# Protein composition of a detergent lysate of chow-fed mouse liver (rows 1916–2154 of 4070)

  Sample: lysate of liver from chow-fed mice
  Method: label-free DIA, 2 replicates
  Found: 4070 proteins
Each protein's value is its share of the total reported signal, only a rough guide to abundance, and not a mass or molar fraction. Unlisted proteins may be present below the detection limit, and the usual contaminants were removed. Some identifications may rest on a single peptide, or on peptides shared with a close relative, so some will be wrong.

Klc4 (Kinesin light chain 4): 21 ppm; Pcnp (PEST proteolytic signal-containing nuclear protein): 21 ppm; Snrpd2 (Small nuclear ribonucleoprotein Sm D2): 21 ppm; Ppp6c (Serine/threonine-protein phosphatase 6 catalytic subunit): 21 ppm; Spryd4 (SPRY domain-containing protein 4): 21 ppm; Mocs2: 21 ppm; H2-T23 (H-2 class I histocompatibility antigen, D-37 alpha chain): 21 ppm; Mrpl46 (Large ribosomal subunit protein mL46): 21 ppm; Ndufa1 (NADH dehydrogenase [ubiquinone] 1 alpha subcomplex subunit 1): 21 ppm; Mrpl24 (Large ribosomal subunit protein uL24m): 21 ppm; Hnrnpul1 (Heterogeneous nuclear ribonucleoprotein U-like protein 1): 21 ppm; Pomp (Proteasome maturation protein): 21 ppm; Lcmt1: 21 ppm.
Ube3a (Ubiquitin-protein ligase E3A): 21 ppm; Ewsr1 (RNA-binding protein EWS): 21 ppm; Rab5a (Ras-related protein Rab-5A): 21 ppm; Csrp1 (Cysteine and glycine-rich protein 1): 20 ppm; Neb: 20 ppm; Mmaa (Methylmalonic aciduria type A homolog, mitochondrial): 20 ppm; Tfr2 (Transferrin receptor protein 2): 20 ppm; Rint1 (RAD50-interacting protein 1): 20 ppm, detected in 1 of 2; Lsm8 (U6 snRNA-associated Sm-like protein LSm8): 20 ppm; Dnajb4 (DnaJ homolog subfamily B member 4): 20 ppm; Thbs1 (Thrombospondin-1): 20 ppm; Akr1b8 (Aldose reductase-related protein 2): 20 ppm; Nucks1 (Nuclear ubiquitous casein and cyclin-dependent kinase substrate 1): 20 ppm.
Arl8b (ADP-ribosylation factor-like protein 8B): 20 ppm; Sgsh: 20 ppm; Cst3 (Cystatin-C): 20 ppm; Nubpl (Iron-sulfur cluster transfer protein NUBPL): 20 ppm; Mrpl9 (Large ribosomal subunit protein bL9m): 20 ppm; Mrps14 (Small ribosomal subunit protein uS14m): 20 ppm; Mospd2 (Motile sperm domain-containing protein 2): 20 ppm; Mrps25 (Small ribosomal subunit protein mS25): 20 ppm; Tm9sf4 (Transmembrane 9 superfamily member 4): 20 ppm; Pyroxd2 (Pyridine nucleotide-disulfide oxidoreductase domain-containing protein 2): 20 ppm; Epb41l5 (Band 4.1-like protein 5): 20 ppm; Ero1a (ERO1-like protein alpha): 20 ppm; Commd9 (COMM domain-containing protein 9): 20 ppm.
Ppm1g (Protein phosphatase 1G): 20 ppm; Esrp2 (Epithelial splicing regulatory protein 2): 20 ppm; Nhlrc2 (NHL repeat-containing protein 2): 20 ppm; Naa50 (N-alpha-acetyltransferase 50): 20 ppm; Xpo1 (Exportin-1): 20 ppm; Rbks (Ribokinase): 20 ppm; Mylk (Myosin light chain kinase, smooth muscle): 20 ppm; Dek (Protein DEK): 20 ppm; L3hypdh (Trans-L-3-hydroxyproline dehydratase): 20 ppm; Rpe (Ribulose-phosphate 3-epimerase): 20 ppm; Ap1g1 (AP-1 complex subunit gamma-1): 20 ppm; Uap1l1 (UDP-N-acetylhexosamine pyrophosphorylase-like protein 1): 20 ppm; Api5 (Apoptosis inhibitor 5): 20 ppm.
Cct8 (T-complex protein 1 subunit theta): 20 ppm; Amdhd2 (N-acetylglucosamine-6-phosphate deacetylase): 20 ppm; Capn1 (Calpain-1 catalytic subunit): 20 ppm; Vps13c (Intermembrane lipid transfer protein VPS13C): 20 ppm; Mob2 (MOB kinase activator 2): 20 ppm; Itih1 (Inter-alpha-trypsin inhibitor heavy chain H1): 20 ppm; Tnks1bp1 (182 kDa tankyrase-1-binding protein): 19 ppm; Cyp4a10 (Cytochrome P450 4A10): 19 ppm; Grb2 (Growth factor receptor-bound protein 2): 19 ppm; Txn2 (Thioredoxin, mitochondrial): 19 ppm; Pcmt1 (Protein-L-isoaspartate(D-aspartate) O-methyltransferase): 19 ppm; Nmt1 (Glycylpeptide N-tetradecanoyltransferase 1): 19 ppm; Serhl (Serine hydrolase-like protein): 19 ppm.
Tiprl (TIP41-like protein): 19 ppm; Pak2 (Serine/threonine-protein kinase PAK 2): 19 ppm; Lrrc47 (Leucine-rich repeat-containing protein 47): 19 ppm; Shoc2 (Leucine-rich repeat protein SHOC-2): 19 ppm; Fadd (FAS-associated death domain protein): 19 ppm; Manba (Beta-mannosidase): 19 ppm; Ergic1 (Endoplasmic reticulum-Golgi intermediate compartment protein 1): 19 ppm; Fus (RNA-binding protein FUS): 19 ppm; Mlec (Malectin): 19 ppm; Eva1a (Protein eva-1 homolog A): 19 ppm; Nae1 (NEDD8-activating enzyme E1 regulatory subunit): 19 ppm; Msrb1 (Methionine-R-sulfoxide reductase B1): 19 ppm; Chchd3 (MICOS complex subunit Mic19): 19 ppm.
Mrps33 (Small ribosomal subunit protein mS33): 19 ppm; Ada (Adenosine deaminase): 19 ppm; Huwe1 (E3 ubiquitin-protein ligase HUWE1): 19 ppm; Atxn2 (Ataxin-2): 19 ppm; Gas2 (Growth arrest-specific protein 2): 19 ppm; Ighg3: 19 ppm; Ddx5 (Probable ATP-dependent RNA helicase DDX5): 19 ppm; Plaa (Phospholipase A-2-activating protein): 19 ppm; Dnm2 (Dynamin-2): 19 ppm; Dlg1 (Disks large homolog 1): 19 ppm; Ddx39b (Spliceosome RNA helicase Ddx39b): 19 ppm; Eefsec (Selenocysteine-specific elongation factor): 19 ppm; Nagk (N-acetyl-D-glucosamine kinase): 19 ppm.
Babam1 (BRISC and BRCA1-A complex member 1): 19 ppm; Ap3b1 (AP-3 complex subunit beta-1): 19 ppm; Pex19 (Peroxisomal biogenesis factor 19): 19 ppm; Il1rap (Interleukin-1 receptor accessory protein): 19 ppm; Ago2 (Protein argonaute-2): 19 ppm; Hnrnpl (Heterogeneous nuclear ribonucleoprotein L): 19 ppm; Tubb1 (Tubulin beta-1 chain): 19 ppm; Mrps22 (Small ribosomal subunit protein mS22): 19 ppm; Mtx1 (Metaxin-1): 19 ppm; Sema6a (Semaphorin-6A): 19 ppm; Naa15 (N-alpha-acetyltransferase 15, NatA auxiliary subunit): 19 ppm; Metap2 (Methionine aminopeptidase 2): 19 ppm; Rbm47 (RNA-binding protein 47): 19 ppm.
Grb14 (Growth factor receptor-bound protein 14): 19 ppm; Osgep (tRNA N6-adenosine threonylcarbamoyltransferase): 19 ppm; Mrps15 (Small ribosomal subunit protein uS15m): 19 ppm; Nmral1 (NmrA-like family domain-containing protein 1): 19 ppm; Ociad1 (OCIA domain-containing protein 1): 19 ppm; Mov10 (Putative helicase MOV-10): 19 ppm; Mrps17 (Small ribosomal subunit protein uS17m): 18 ppm; Ngly1 (Peptide-N(4)-(N-acetyl-beta-glucosaminyl)asparagine amidase): 18 ppm; Usp7 (Ubiquitin carboxyl-terminal hydrolase 7): 18 ppm; Siae (Sialate O-acetylesterase): 18 ppm; Apoc4 (Apolipoprotein C-IV): 18 ppm; Pld4 (5'-3' exonuclease PLD4): 18 ppm; Lias (Lipoyl synthase, mitochondrial): 18 ppm.
Dusp23 (Dual specificity protein phosphatase 23): 18 ppm; Vim (Vimentin): 18 ppm; Hnrnph1 (Heterogeneous nuclear ribonucleoprotein H): 18 ppm; Myo1c (Unconventional myosin-Ic): 18 ppm; Ppp6r1 (Serine/threonine-protein phosphatase 6 regulatory subunit 1): 18 ppm; Nif3l1 (NIF3-like protein 1): 18 ppm; Diaph1 (Protein diaphanous homolog 1): 18 ppm; Cml5: 18 ppm; Cul5 (Cullin-5): 18 ppm; Prrc2c (Protein PRRC2C): 18 ppm; Samm50 (Sorting and assembly machinery component 50 homolog): 18 ppm; Srprb (Signal recognition particle receptor subunit beta): 18 ppm; Tmx1 (Thioredoxin-related transmembrane protein 1): 18 ppm.
Mrpl38 (Large ribosomal subunit protein mL38): 18 ppm; Rex1bd (Required for excision 1-B domain-containing protein): 18 ppm; Afm (Afamin): 18 ppm; Slc10a1 (Hepatic sodium/bile acid cotransporter): 18 ppm; Smap1 (Stromal membrane-associated protein 1): 18 ppm; Pfdn2 (Prefoldin subunit 2): 18 ppm; Fabp7 (Fatty acid-binding protein, brain): 18 ppm; Tbc1d15 (TBC1 domain family member 15): 18 ppm; Kpna3 (Importin subunit alpha-4): 18 ppm; Tpd52 (Tumor protein D52): 18 ppm; Pex11a (Peroxisomal membrane protein 11A): 18 ppm; Ptpn11 (Tyrosine-protein phosphatase non-receptor type 11): 18 ppm; Aga (N(4)-(beta-N-acetylglucosaminyl)-L-asparaginase): 18 ppm.
Eif1ax (Eukaryotic translation initiation factor 1A, X-chromosomal): 18 ppm; Sorbs3 (Vinexin): 18 ppm; Psmd10 (26S proteasome non-ATPase regulatory subunit 10): 18 ppm; Sepsecs (O-phosphoseryl-tRNA(Sec) selenium transferase): 18 ppm; Ciapin1 (Anamorsin): 18 ppm; Rangap1 (Ran GTPase-activating protein 1): 18 ppm; Srpra (Signal recognition particle receptor subunit alpha): 18 ppm; Baiap2 (BAR/IMD domain-containing adapter protein 2): 18 ppm; Nadk (NAD kinase): 18 ppm; Nnmt (Nicotinamide N-methyltransferase): 18 ppm; Cavin2 (Caveolae-associated protein 2): 18 ppm; Ldah (Lipid droplet-associated hydrolase): 18 ppm; Ppp6r3 (Serine/threonine-protein phosphatase 6 regulatory subunit 3): 18 ppm.
Jpt2 (Jupiter microtubule associated homolog 2): 18 ppm; Optn (Optineurin): 18 ppm; Flnc (Filamin-C): 18 ppm; H1-4 (Histone H1.4): 18 ppm; Maip1 (m-AAA protease-interacting protein 1, mitochondrial): 18 ppm; Prune1 (Exopolyphosphatase PRUNE1): 18 ppm; Acnat1 (Acyl-coenzyme A amino acid N-acyltransferase 1): 18 ppm; Hnrnpr: 18 ppm; Phkg2 (Phosphorylase b kinase gamma catalytic chain, liver/testis isoform): 18 ppm; Tmod3 (Tropomodulin-3): 18 ppm; Tnpo1 (Transportin-1): 18 ppm; Araf (Serine/threonine-protein kinase A-Raf): 18 ppm, detected in 1 of 2; Smpdl3a (Cyclic GMP-AMP phosphodiesterase SMPDL3A): 17 ppm.
Sfxn2 (Sideroflexin-2): 17 ppm; Tprkb (EKC/KEOPS complex subunit Tprkb): 17 ppm; Mdp1 (Magnesium-dependent phosphatase 1): 17 ppm; Pea15 (Astrocytic phosphoprotein PEA-15): 17 ppm; Cul1 (Cullin-1): 17 ppm; Pcna (Proliferating cell nuclear antigen): 17 ppm; Ptbp3 (Polypyrimidine tract-binding protein 3): 17 ppm; Gadd45gip1 (Large ribosomal subunit protein mL64): 17 ppm; Gabarapl1 (Gamma-aminobutyric acid receptor-associated protein-like 1): 17 ppm; Mcat (Malonyl-CoA-acyl carrier protein transacylase, mitochondrial): 17 ppm; Cyp4a12a (Cytochrome P450 4A12A): 17 ppm; Rcn2 (Reticulocalbin-2): 17 ppm; Usp47 (Ubiquitin carboxyl-terminal hydrolase 47): 17 ppm.
Atp1a2 (Sodium/potassium-transporting ATPase subunit alpha-2): 17 ppm, detected in 1 of 2; Fmo2 (Dimethylaniline monooxygenase [N-oxide-forming] 2): 17 ppm; Cyp3a25 (Cytochrome P450 3A25): 17 ppm; Rnf114 (E3 ubiquitin-protein ligase RNF114): 17 ppm; Atxn10 (Ataxin-10): 17 ppm; Phkb (Phosphorylase b kinase regulatory subunit beta): 17 ppm; Dnajc8 (DnaJ homolog subfamily C member 8): 17 ppm; Vta1 (Vacuolar protein sorting-associated protein VTA1 homolog): 17 ppm; Serpinh1 (Serpin H1): 17 ppm; Stat1 (Signal transducer and activator of transcription 1): 17 ppm; Npc1 (NPC intracellular cholesterol transporter 1): 17 ppm; Tat (Tyrosine aminotransferase): 17 ppm; Aasdhppt (L-aminoadipate-semialdehyde dehydrogenase-phosphopantetheinyl transferase): 17 ppm.
Ptpa (Serine/threonine-protein phosphatase 2A activator): 17 ppm; Edf1 (Endothelial differentiation-related factor 1): 17 ppm; Fbxo30 (F-box only protein 30): 17 ppm; Focad (Focadhesin): 17 ppm; Dut (Deoxyuridine 5'-triphosphate nucleotidohydrolase): 17 ppm; Ubap2l (Ubiquitin-associated protein 2-like): 17 ppm; Ogt (UDP-N-acetylglucosamine--peptide N-acetylglucosaminyltransferase 110 kDa subunit): 17 ppm; Akap9 (A-kinase anchor protein 9): 17 ppm; Ybx1 (Y-box-binding protein 1): 17 ppm; Recql5 (ATP-dependent DNA helicase Q5): 17 ppm; Aamdc (Mth938 domain-containing protein): 17 ppm; Vps26c (Vacuolar protein sorting-associated protein 26C): 17 ppm; Cisd2 (CDGSH iron-sulfur domain-containing protein 2): 16 ppm.
Hbs1l (HBS1-like protein): 16 ppm; Tm9sf3 (Transmembrane 9 superfamily member 3): 16 ppm; Sec61a1 (Protein transport protein Sec61 subunit alpha isoform 1): 16 ppm; Sdf2 (Stromal cell-derived factor 2): 16 ppm; Mrpl14 (Large ribosomal subunit protein uL14m): 16 ppm; Sat2 (Thialysine N-epsilon-acetyltransferase): 16 ppm; Serpina1a (Alpha-1-antitrypsin 1-1): 16 ppm; Rufy1 (RUN and FYVE domain-containing protein 1): 16 ppm; Timm50 (Mitochondrial import inner membrane translocase subunit TIM50): 16 ppm; Snx1 (Sorting nexin-1): 16 ppm; Ssr3 (Translocon-associated protein subunit gamma): 16 ppm; Pon2 (Serum paraoxonase/arylesterase 2): 16 ppm; Csnk1a1 (Casein kinase I isoform alpha): 16 ppm.
Xrcc5 (X-ray repair cross-complementing protein 5): 16 ppm; Dnajc2 (DnaJ homolog subfamily C member 2): 16 ppm; Paip1 (Polyadenylate-binding protein-interacting protein 1): 16 ppm; Acad12: 16 ppm; Apmap (Adipocyte plasma membrane-associated protein): 16 ppm; Aarsd1 (Alanyl-tRNA editing protein Aarsd1): 16 ppm; Usp4 (Ubiquitin carboxyl-terminal hydrolase 4): 16 ppm; Ufl1 (E3 UFM1-protein ligase 1): 16 ppm; F13b (Coagulation factor XIII B chain): 16 ppm; Sqstm1 (Sequestosome-1): 16 ppm; Ppp2r2d (Serine/threonine-protein phosphatase 2A 55 kDa regulatory subunit B delta isoform): 16 ppm; Rufy3 (Protein RUFY3): 16 ppm; Serpinb9: 16 ppm.
Zpr1 (Zinc finger protein ZPR1): 16 ppm; Septin10 (Septin-10): 16 ppm; Stat2 (Signal transducer and activator of transcription 2): 16 ppm; Myo18a (Unconventional myosin-XVIIIa): 16 ppm; Mrpl15 (Large ribosomal subunit protein uL15m): 16 ppm.